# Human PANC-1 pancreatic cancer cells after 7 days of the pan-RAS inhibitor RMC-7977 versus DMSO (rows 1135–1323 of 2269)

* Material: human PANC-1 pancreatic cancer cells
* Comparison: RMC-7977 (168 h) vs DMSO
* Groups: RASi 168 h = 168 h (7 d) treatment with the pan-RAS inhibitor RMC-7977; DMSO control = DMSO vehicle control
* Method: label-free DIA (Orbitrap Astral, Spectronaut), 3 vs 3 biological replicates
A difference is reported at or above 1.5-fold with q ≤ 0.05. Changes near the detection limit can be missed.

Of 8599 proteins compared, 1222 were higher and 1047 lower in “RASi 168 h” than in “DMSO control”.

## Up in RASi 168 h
Symbol	Protein name	Factor	Consistent replicates	q
PCBD1	Pterin-4-alpha-carbinolamine dehydratase	1.9-fold	3/3	0.03
ARPIN	Arpin	1.9-fold	3/3	0.0002
FGD4	FYVE, RhoGEF and PH domain-containing protein 4	1.9-fold	3/3	0.002
GCSH	Glycine cleavage system H protein, mitochondrial	1.9-fold	3/3	0.006
DIP2B	Disco-interacting protein 2 homolog B	1.9-fold	3/3	5e-05
DHRS7	Dehydrogenase/reductase SDR family member 7	1.9-fold	3/3	0.0002
PDE5A	cGMP-specific 3',5'-cyclic phosphodiesterase	1.9-fold	3/3	3e-05
RCAN3	Calcipressin-3	1.9-fold	3/3	0.007
FAHD2A	Oxaloacetate tautomerase FAHD2A, mitochondrial	1.9-fold	3/3	0.0001
PALLD	Palladin	1.9-fold	3/3	0.0004
PHYH	Phytanoyl-CoA dioxygenase, peroxisomal	1.9-fold	3/3	6e-05
ACADS	Short-chain specific acyl-CoA dehydrogenase, mitochondrial	1.9-fold	3/3	7e-05
FHL1	Four and a half LIM domains protein 1	1.9-fold	3/3	0.001
LXN	Latexin	1.9-fold	3/3	0.0003
MCCC2	Methylcrotonoyl-CoA carboxylase beta chain, mitochondrial	1.9-fold	3/3	0.0001
RECK	Reversion-inducing cysteine-rich protein with Kazal motifs	1.9-fold	3/3	0.002
UBE2B	Ubiquitin-conjugating enzyme E2 B	1.9-fold	3/3	0.0008
EPHA7	Ephrin type-A receptor 7	1.9-fold	3/3	0.0003
ERP29	Endoplasmic reticulum resident protein 29	1.9-fold	3/3	0.0002
VMA21	Vacuolar ATPase assembly integral membrane protein VMA21	1.9-fold	3/3	0.03
HEG1	Protein HEG homolog 1	1.9-fold	3/3	0.0001
PSEN1	Presenilin-1	1.9-fold	3/3	0.001
NRP2	Neuropilin-2	1.9-fold	3/3	0.01
OSTM1	Osteopetrosis-associated transmembrane protein 1	1.9-fold	3/3	0.0002
ABCC4	ATP-binding cassette sub-family C member 4	1.9-fold	3/3	0.002
CTNNB1	Catenin beta-1	1.9-fold	3/3	0.0005
DGUOK	Deoxyguanosine kinase, mitochondrial	1.9-fold	3/3	0.003
ATP6V0A1	V-type proton ATPase 116 kDa subunit a 1	1.9-fold	3/3	0.0001
NRBP2	Nuclear receptor-binding protein 2	1.9-fold	3/3	0.0002
TST	Thiosulfate sulfurtransferase	1.9-fold	3/3	0.0003
CCNY	Cyclin-Y	1.9-fold	3/3	0.0005
MFSD5	Molybdate-anion transporter	1.9-fold	3/3	0.0005
TUBA3C/TUBA3D	Tubulin alpha-3C chain	1.9-fold	3/3	0.001
KRT19	Keratin, type I cytoskeletal 19	1.9-fold	3/3	0.006
MICOS10	MICOS complex subunit MIC10	1.9-fold	3/3	0.02
STXBP1	Syntaxin-binding protein 1	1.9-fold	3/3	4e-05
GSDME	Gasdermin-E	1.9-fold	3/3	0.003
SESN1	Sestrin-1	1.9-fold	3/3	0.0003
FGD6	FYVE, RhoGEF and PH domain-containing protein 6	1.9-fold	3/3	0.0009
SULT2B1	Sulfotransferase 2B1	1.9-fold	3/3	0.01
PEDS1	Plasmanylethanolamine desaturase 1	1.9-fold	3/3	0.005
GSTZ1	Maleylacetoacetate isomerase	1.9-fold	3/3	0.0002
NMES1	Normal mucosa of esophagus-specific gene 1 protein	1.9-fold	3/3	5e-05
ME1	NADP-dependent malic enzyme	1.9-fold	3/3	0.001
ATP5PB	ATP synthase peripheral stalk subunit b, mitochondrial	1.9-fold	3/3	0.002
SVIP	Small VCP/p97-interacting protein	1.9-fold	3/3	0.007
C11orf54	Ester hydrolase C11orf54	1.9-fold	3/3	4e-05
TTC38	Tetratricopeptide repeat protein 38	1.9-fold	3/3	0.0002
CD276	CD276 antigen	1.9-fold	3/3	0.003
CYP19A1	Aromatase	1.9-fold	3/3	0.03
HSPB8	Heat shock protein beta-8	1.9-fold	3/3	0.005
DEGS1	Sphingolipid delta(4)-desaturase DES1	1.9-fold	3/3	0.0002
CTH	Cystathionine gamma-lyase	1.9-fold	3/3	0.0007
ISG15	Ubiquitin-like protein ISG15	1.9-fold	3/3	0.0004
REEP5	Receptor expression-enhancing protein 5	1.9-fold	3/3	6e-05
PCMTD1	Protein-L-isoaspartate O-methyltransferase domain-containing protein 1	1.8-fold	3/3	0.0006
CAPS	Calcyphosin	1.8-fold	3/3	0.003
S100A6	Protein S100-A6	1.8-fold	3/3	0.02
GPD2	Glycerol-3-phosphate dehydrogenase, mitochondrial	1.8-fold	3/3	0.001
PROSER2	Proline and serine-rich protein 2	1.8-fold	3/3	0.002
TMEM62	Transmembrane protein 62	1.8-fold	3/3	0.001
UQCRQ	Cytochrome b-c1 complex subunit 8	1.8-fold	3/3	0.0009
OXCT1	Succinyl-CoA:3-ketoacid coenzyme A transferase 1, mitochondrial	1.8-fold	3/3	0.0003
TXNRD3	Thioredoxin reductase 3	1.8-fold	3/3	0.0005
CLGN	Calmegin	1.8-fold	3/3	0.001
VDAC3	Non-selective voltage-gated ion channel VDAC3	1.8-fold	3/3	0.01
COQ8A	Atypical kinase COQ8A, mitochondrial	1.8-fold	3/3	0.003
FGGY	FGGY carbohydrate kinase domain-containing protein	1.8-fold	3/3	0.0004
ACTN4	Alpha-actinin-4	1.8-fold	3/3	0.0004
MYL6	Myosin light polypeptide 6	1.8-fold	3/3	0.0001
ZMAT3	Zinc finger matrin-type protein 3	1.8-fold	3/3	0.005
RBM47	RNA-binding protein 47	1.8-fold	3/3	0.006
ACAD10	Acyl-CoA dehydrogenase family member 10	1.8-fold	3/3	0.002
CYB5A	Cytochrome b5	1.8-fold	3/3	7e-05
CNNM2	Metal transporter CNNM2	1.8-fold	3/3	0.004
AAMDC	Mth938 domain-containing protein	1.8-fold	3/3	0.0004
ACOX3	Peroxisomal acyl-coenzyme A oxidase 3	1.8-fold	3/3	8e-05
TRAPPC2/TRAPPC2B	Trafficking protein particle complex subunit 2	1.8-fold	3/3	0.02
BCAS3	BCAS3 microtubule associated cell migration factor	1.8-fold	3/3	0.0006
JUP	Junction plakoglobin	1.8-fold	3/3	0.002
Q1RMK2	(Bos taurus) IGHM protein	1.8-fold	3/3	0.002
LIPA	Lysosomal acid lipase/cholesteryl ester hydrolase	1.8-fold	3/3	6e-05
FAHD1	Oxaloacetate tautomerase FAHD1, mitochondrial	1.8-fold	3/3	0.0003
UBTD2	Ubiquitin domain-containing protein 2	1.8-fold	3/3	0.0004
RRAGA	Ras-related GTP-binding protein A	1.8-fold	3/3	0.005
GBE1	1,4-alpha-glucan-branching enzyme	1.8-fold	3/3	0.0004
STX3	Syntaxin-3	1.8-fold	3/3	0.004
GPD1L	Glycerol-3-phosphate dehydrogenase 1-like protein	1.8-fold	3/3	0.0003
PCYT2	Ethanolamine-phosphate cytidylyltransferase	1.8-fold	3/3	0.0003
SDHA	Succinate dehydrogenase [ubiquinone] flavoprotein subunit, mitochondrial	1.8-fold	3/3	3e-05
PEPD	Xaa-Pro dipeptidase	1.8-fold	3/3	0.0002
CRIP2	Cysteine-rich protein 2	1.8-fold	3/3	0.0002
TRAFD1	TRAF-type zinc finger domain-containing protein 1	1.8-fold	3/3	0.0006
KCTD12	BTB/POZ domain-containing protein KCTD12	1.8-fold	3/3	0.01
EIF4EBP2	Eukaryotic translation initiation factor 4E-binding protein 2	1.8-fold	3/3	0.0002

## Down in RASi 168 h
Gene name	Description	Factor	Consistent replicates	q
PKP3	Plakophilin-3	1.8-fold	3/3	0.0009
ORC3	Origin recognition complex subunit 3	1.8-fold	3/3	0.0001
RP9	Retinitis pigmentosa 9 protein	1.8-fold	3/3	0.0002
ATG7	Ubiquitin-like modifier-activating enzyme ATG7	1.8-fold	3/3	0.001
SQOR	Sulfide:quinone oxidoreductase, mitochondrial	1.8-fold	3/3	0.004
DEPDC1	DEP domain-containing protein 1A	1.8-fold	3/3	0.02
BLTP1	Bridge-like lipid transfer protein family member 1	1.8-fold	3/3	0.02
CEP152	Centrosomal protein of 152 kDa	1.8-fold	3/3	0.008
BHLHE41	Class E basic helix-loop-helix protein 41	1.8-fold	3/3	0.006
PKNOX1	Homeobox protein PKNOX1	1.8-fold	3/3	0.008
CDK4	Cyclin-dependent kinase 4	1.8-fold	3/3	0.0003
TNRC6A	Trinucleotide repeat-containing gene 6A protein	1.8-fold	3/3	0.0007
CD55	Complement decay-accelerating factor	1.8-fold	3/3	0.0006
SIGIRR	Single Ig IL-1-related receptor	1.8-fold	3/3	0.02
CETN3	Centrin-3	1.8-fold	3/3	0.002
APOBEC3B	DNA dC->dU-editing enzyme APOBEC-3B	1.8-fold	3/3	0.001
MAD2L1	Mitotic spindle assembly checkpoint protein MAD2A	1.8-fold	3/3	0.0002
SURF2	Surfeit locus protein 2	1.8-fold	3/3	8e-05
CENPN	Centromere protein N	1.8-fold	3/3	0.003
SKI	Ski oncogene	1.8-fold	3/3	0.01
RNF169	E3 ubiquitin-protein ligase RNF169	1.8-fold	3/3	0.0005
SUZ12	Polycomb protein SUZ12	1.8-fold	3/3	0.0005
GINS3	DNA replication complex GINS protein PSF3	1.8-fold	3/3	0.0003
SCLT1	Sodium channel and clathrin linker 1	1.8-fold	3/3	0.0006
HSPA1L	Heat shock 70 kDa protein 1-like	1.8-fold	3/3	0.004
URGCP	Up-regulator of cell proliferation	1.8-fold	3/3	0.0004
ZBED5	Zinc finger BED domain-containing protein 5	1.8-fold	3/3	0.003
CIZ1	Cip1-interacting zinc finger protein	1.8-fold	3/3	0.003
URB1	Nucleolar pre-ribosomal-associated protein 1	1.8-fold	3/3	0.0001
SNRNP48	U11/U12 small nuclear ribonucleoprotein 48 kDa protein	1.8-fold	3/3	0.01
FPGS	Folylpolyglutamate synthase, mitochondrial	1.8-fold	3/3	0.0008
GATAD2A	Transcriptional repressor p66-alpha	1.8-fold	3/3	0.0003
ETV3	ETS translocation variant 3	1.8-fold	3/3	0.03
SHQ1	Protein SHQ1 homolog	1.7-fold	3/3	0.005
RUNX1	Runt-related transcription factor 1	1.7-fold	3/3	0.006
EXOSC3	Exosome complex component RRP40	1.7-fold	3/3	8e-05
TNRC18	Trinucleotide repeat-containing gene 18 protein	1.7-fold	3/3	0.007
ALKBH1	Nucleic acid dioxygenase ALKBH1	1.7-fold	3/3	0.006
PEAR1	Platelet endothelial aggregation receptor 1	1.7-fold	3/3	0.003
CFAP43	Cilia- and flagella-associated protein 43	1.7-fold	2/2	0.006
ZNF740	Zinc finger protein 740	1.7-fold	3/3	0.004
CTU2	Cytoplasmic tRNA 2-thiolation protein 2	1.7-fold	3/3	0.0005
RRP15	RRP15-like protein	1.7-fold	3/3	6e-05
SLX4	Structure-specific endonuclease subunit SLX4	1.7-fold	3/3	0.001
GNL2	Nucleolar GTP-binding protein 2	1.7-fold	3/3	0.0002
MMTAG2	Multiple myeloma tumor-associated protein 2	1.7-fold	3/3	0.0004
ABLIM3	Actin-binding LIM protein 3	1.7-fold	3/3	0.04
MSH6	DNA mismatch repair protein Msh6	1.7-fold	3/3	0.0002
SASH1	SAM and SH3 domain-containing protein 1	1.7-fold	3/3	0.007
H2BC20P/H2BC19P	Putative histone H2B type 2-C	1.7-fold	3/3	0.0004
RNF168	E3 ubiquitin-protein ligase RNF168	1.7-fold	3/3	0.004
HSP90AA4P	Putative heat shock protein HSP 90-alpha A4	1.7-fold	3/3	0.004
NFKB2	Nuclear factor NF-kappa-B p100 subunit	1.7-fold	3/3	0.0002
CYREN	Cell cycle regulator of non-homologous end joining	1.7-fold	3/3	0.02
BRWD1	Bromodomain and WD repeat-containing protein 1	1.7-fold	3/3	0.01
ELK1	ETS domain-containing protein Elk-1	1.7-fold	3/3	0.006
ANKRD52	Serine/threonine-protein phosphatase 6 regulatory ankyrin repeat subunit C	1.7-fold	3/3	0.0006
CTDSPL2	CTD small phosphatase-like protein 2	1.7-fold	3/3	0.0006
EEF1AKMT2	EEF1A lysine methyltransferase 2	1.7-fold	3/3	0.004
RAP1GAP	Rap1 GTPase-activating protein 1	1.7-fold	3/3	0.007
AFF1	AF4/FMR2 family member 1	1.7-fold	3/3	0.01
PPARG	Peroxisome proliferator-activated receptor gamma	1.7-fold	3/3	0.04
NSL1	Kinetochore-associated protein NSL1 homolog	1.7-fold	3/3	0.002
RAD54L2	Helicase ARIP4	1.7-fold	3/3	0.002
NR2C2	Nuclear receptor subfamily 2 group C member 2	1.7-fold	3/3	0.002
COIL	Coilin	1.7-fold	3/3	0.0003
CDK2AP1	Cyclin-dependent kinase 2-associated protein 1	1.7-fold	3/3	0.001
H2BK1	Histone H2B type 2-K1	1.7-fold	3/3	0.0002
NCAPG	Condensin complex subunit 3	1.7-fold	3/3	0.0001
NSMCE3	Non-structural maintenance of chromosomes element 3 homolog	1.7-fold	3/3	0.0006
TRAF7	E3 ubiquitin-protein ligase TRAF7	1.7-fold	3/3	0.0009
STAG1	Cohesin subunit SA-1	1.7-fold	3/3	0.0002
GPATCH4	G patch domain-containing protein 4	1.7-fold	3/3	0.0002
DPYD	Dihydropyrimidine dehydrogenase [NADP(+)]	1.7-fold	3/3	0.006
ITPKC	Inositol-trisphosphate 3-kinase C	1.7-fold	3/3	0.01
RASAL2	Ras GTPase-activating protein nGAP	1.7-fold	3/3	0.0006
CMSS1	Protein CMSS1	1.7-fold	3/3	0.002
CTTNBP2NL	CTTNBP2 N-terminal-like protein	1.7-fold	3/3	0.0005
ZBTB9	Zinc finger and BTB domain-containing protein 9	1.7-fold	3/3	0.009
TESMIN	Tesmin	1.7-fold	3/3	0.008
TANGO6	Transport and Golgi organization protein 6 homolog	1.7-fold	3/3	0.01
CROCC	Rootletin	1.7-fold	3/3	0.002
TEX30	Testis-expressed protein 30	1.7-fold	3/3	0.009
CENPL	Centromere protein L	1.7-fold	3/3	0.01
POLR1E	DNA-directed RNA polymerase I subunit RPA49	1.7-fold	3/3	7e-05
NOP14	Nucleolar protein 14	1.7-fold	3/3	0.0002
ARHGAP32	Rho GTPase-activating protein 32	1.7-fold	3/3	0.0009
TRIP12	E3 ubiquitin-protein ligase TRIP12	1.7-fold	3/3	8e-05
EPC2	Enhancer of polycomb homolog 2	1.7-fold	3/3	0.04
SRXN1	Sulfiredoxin-1	1.7-fold	3/3	0.004
MAP1A	Microtubule-associated protein 1A	1.7-fold	3/3	0.0001
KIAA0586	Protein TALPID3	1.7-fold	2/2	0.02
METTL17	Ribosome assembly protein METTL17, mitochondrial	1.7-fold	3/3	0.007
PNO1	RNA-binding protein PNO1	1.7-fold	3/3	0.001